Title: Urine proteome of treatment-naive Crohn's disease compared with ulcerative colitis

Urine from adults newly diagnosed with Crohn's disease was compared with urine from adults newly diagnosed with ulcerative colitis, both before treatment, using label-free mass spectrometry. The two diseases are the main forms of inflammatory bowel disease. Ulcerative colitis is confined to the colonic mucosa, whereas Crohn's disease can involve any part of the gut, so markers that tell them apart are sought for diagnosis.

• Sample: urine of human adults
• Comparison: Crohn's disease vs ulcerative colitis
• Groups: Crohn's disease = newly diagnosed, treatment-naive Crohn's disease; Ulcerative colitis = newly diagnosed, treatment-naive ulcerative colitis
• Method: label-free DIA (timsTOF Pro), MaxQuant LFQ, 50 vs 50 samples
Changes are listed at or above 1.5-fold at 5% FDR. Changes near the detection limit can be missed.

Of 671 proteins compared, 4 were higher and 9 lower in “Crohn's disease” than in “Ulcerative colitis”.

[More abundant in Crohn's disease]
Gene	Factor	Same direction in
S100A8	4.5×	38/50
LYZ	2.7×	38/50
ACTR2	2.1×	38/50
HSPA4	1.9×	35/50

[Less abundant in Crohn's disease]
Gene name	Factor	Same direction in
RNASE1	2.5×	46/50
CETP	2.2×	45/50
CD14	2.1×	42/50
AZGP1	1.8×	43/50
APOD	1.8×	42/50
MCAM	1.7×	38/50
NUTF2	1.6×	38/50
ENDOD1	1.5×	37/50
GNS	1.5×	44/50

Few proteins differ between the two diseases. The largest rise in Crohn's disease is in S100A8, a calprotectin subunit abundant in neutrophils, together with lysozyme. Both proteins are abundant in leukocytes, so their urinary levels may also vary with the cell content of individual samples.